# PC 17:0_18:1

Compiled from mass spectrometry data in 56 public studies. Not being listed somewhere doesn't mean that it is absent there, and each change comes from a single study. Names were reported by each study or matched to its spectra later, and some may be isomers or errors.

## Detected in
  blood plasma (Homo sapiens)  6 studies
  MIA PaCa-2 cells (Homo sapiens)  3 studies
  liver (Mus musculus)  3 studies
  heart (Mus musculus)  3 studies
  blood plasma (Mus musculus)  3 studies
  blood serum (Homo sapiens)  2 studies
  A549 cells (Homo sapiens)  2 studies
  left ventricle (Homo sapiens)  2 studies
  PANC-1 cells (Homo sapiens)  2 studies
  Hep3B cells (Homo sapiens)  2 studies
  ear skin (Mus musculus)  2 studies
  bone marrow-derived macrophages (Mus musculus)  2 studies
  basal ganglia (Mus musculus)  2 studies
  cerebellum (Mus musculus)  2 studies
  cerebral cortex (Mus musculus)  2 studies
  hippocampus (Mus musculus)  2 studies
  hypothalamus (Mus musculus)  2 studies
  medulla (Mus musculus)  2 studies
  midbrain (Mus musculus)  2 studies
  olfactory bulb (Mus musculus)  2 studies
  pons (Mus musculus)  2 studies
  thalamus (Mus musculus)  2 studies
  right ventricle (Ovis aries)  2 studies
  skeletal muscle (Danio rerio)  1 study
  HEK293 cells (Homo sapiens)  1 study
  dried blood spots (Homo sapiens)  1 study
  iPSC-derived cardiomyocytes (Homo sapiens)  1 study
  tongue (Homo sapiens)  1 study
  dedifferentiated liposarcoma cells (Homo sapiens)  1 study
  bone (Homo sapiens)  1 study
  superior frontal grey matter (Homo sapiens)  1 study
  superior frontal white matter (Homo sapiens)  1 study
  superior parietal grey matter (Homo sapiens)  1 study
  superior parietal white matter (Homo sapiens)  1 study
  A549 cells (Homo sapiens with Rickettsia parkeri)  1 study
  HCT116 spheroids (Homo sapiens)  1 study
  HT-29 spheroids (Homo sapiens)  1 study
  aortic valve (Homo sapiens)  1 study
  U2OS cells (Homo sapiens)  1 study
  MCF-7 cells (Homo sapiens)  1 study
  T-47D cells (Homo sapiens)  1 study
  RCC4 cells (Homo sapiens)  1 study
  dorsolateral prefrontal cortex (Homo sapiens)  1 study
  HT-1080 cells (Homo sapiens)  1 study
  white adipose tissue (Homo sapiens)  1 study
  brain (Mesocricetus auratus)  1 study
  adrenal gland (Mus musculus)  1 study
  brain (Mus musculus)  1 study
  brown adipose tissue (Mus musculus)  1 study
  eye (Mus musculus)  1 study
  kidney (Mus musculus)  1 study
  testis (Mus musculus)  1 study
  white adipose tissue (Mus musculus)  1 study
  heart ventricle (Mus musculus)  1 study
  CD8+ T cells (Mus musculus)  1 study
  mPDAC1 cells (Mus musculus)  1 study
  pancreatic cancer cells (Mus musculus)  1 study
  cultured cells (Mycoplasma mycoides)  1 study
  white adipose tissue (Myotis lucifugus)  1 study
  blood serum (Rattus norvegicus)  1 study
  heart (Rattus norvegicus)  1 study
  kidney (Rattus norvegicus)  1 study

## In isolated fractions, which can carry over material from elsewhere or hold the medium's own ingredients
  SK-MEL-28 cells, extracellular vesicles (Homo sapiens)  1 study
  endothelial cells, extracellular vesicles (Mus musculus)  1 study
  kidney cortex, mitochondria (Rattus norvegicus)  1 study

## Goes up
  TLR2 ligand (48 h) vs untreated, in bone marrow-derived macrophages from male C57BL/6J mice: 2.1-fold (n=4)
  TLR3 ligand (48 h) vs untreated, in bone marrow-derived macrophages from male C57BL/6J mice: 2.6-fold (n=4)
  TLR4 ligand (48 h) vs untreated, in bone marrow-derived macrophages from male C57BL/6J mice: 3.2-fold (n=4)
  TLR7 ligand (48 h) vs untreated, in bone marrow-derived macrophages from male C57BL/6J mice: 2.4-fold (n=4); this study has 5 more such comparisons
  TLR3 ligand (24 h) vs untreated, in bone marrow-derived macrophages differentiated in culture from C57BL/6J mice: 2-fold (n=4)
  TLR4 ligand (24 h) vs untreated, in bone marrow-derived macrophages differentiated in culture from C57BL/6J mice: 2.2-fold (n=4)
  TLR7 ligand (24 h) vs untreated, in bone marrow-derived macrophages differentiated in culture from C57BL/6J mice: 1.6-fold (n=4)
  TLR9 ligand (24 h) vs untreated, in bone marrow-derived macrophages differentiated in culture from C57BL/6J mice: 1.6-fold (n=4); this study has 5 more such comparisons
  TLR2 ligand (48 h) vs untreated, wild type, in bone marrow-derived macrophages from C57BL/6J mice: 2.2-fold (n=4)
  TLR3 ligand (48 h) vs untreated, wild type, in bone marrow-derived macrophages from C57BL/6J mice: 2.2-fold (n=3)
  TLR4 ligand (48 h) vs untreated, wild type, in bone marrow-derived macrophages from C57BL/6J mice: 3.4-fold (n=4)
  TLR2 ligand (48 h) vs untreated, TRIF knockout, in bone marrow-derived macrophages from C57BL/6J mice: 1.8-fold (n=4); this study has 2 more such comparisons
  TLR2 ligand (48 h) vs untreated, in bone marrow-derived macrophages from C57BL/6J mice: 2.2-fold (n=4)
  TLR3 ligand (48 h) vs untreated, in bone marrow-derived macrophages from C57BL/6J mice: 2.5-fold (n=4)
  TLR4 ligand (48 h) vs untreated, in bone marrow-derived macrophages from C57BL/6J mice: 3.5-fold (n=4)
  TLR7 ligand (48 h) vs untreated, in bone marrow-derived macrophages from C57BL/6J mice: 2.5-fold (n=4); this study has 2 more such comparisons
  interferon-beta vs untreated, in bone marrow-derived macrophages from C57BL/6J mice, wild-type: 1.7-fold (n=4)
  interferon-gamma vs untreated, in bone marrow-derived macrophages from C57BL/6J mice, wild-type: 1.6-fold (n=4)
  TLR3 ligand vs untreated, in bone marrow-derived macrophages from C57BL/6J mice, wild-type: 2.1-fold (n=4)
  TLR4 ligand vs untreated, in bone marrow-derived macrophages from C57BL/6J mice, wild-type: 2.5-fold (n=4); this study has 4 more such comparisons
  LPS plus IFNγ vs untreated, in bone marrow-derived macrophages from mice: 2.9-fold (n=4)
  Spade vs wild type at 4 weeks, in ear skin of mice at 4 weeks of age: 1.5-fold (n=3)
  dilated cardiomyopathy vs non-transgenic, both on standard chow, in ventricles of 26-week-old female mice: 1.8-fold (n=8)
  dilated cardiomyopathy vs non-transgenic, both on standard chow, in ventricles of 26-week-old male mice: 1.8-fold (n=7)
  alkylglycerol diet vs standard chow, in non-transgenic mice, in ventricles of 26-week-old male mice: 1.6-fold (n=7)
  palbociclib (200 nM, 7 days) vs DMSO, in human T-47D breast cancer cells: 1.6-fold (n=4)

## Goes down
  alkylglycerol diet vs standard chow, in dilated cardiomyopathy, in blood plasma of 26-week-old female mice: 1.7-fold (n=7)
  alkylglycerol diet vs standard chow, in non-transgenic mice, in blood plasma of 26-week-old female mice: 2.1-fold (n=11)
  alkylglycerol diet vs standard chow, in dilated cardiomyopathy, in blood plasma of 26-week-old male mice: 1.6-fold (n=8)
  Spade vs wild type at 8 weeks, in ear skin of mice at 8 weeks of age: 1.5-fold (n=4)
  Spade vs wild type at 10 weeks, in ear skin of mice at 10 weeks of age: 4.4-fold (n=3)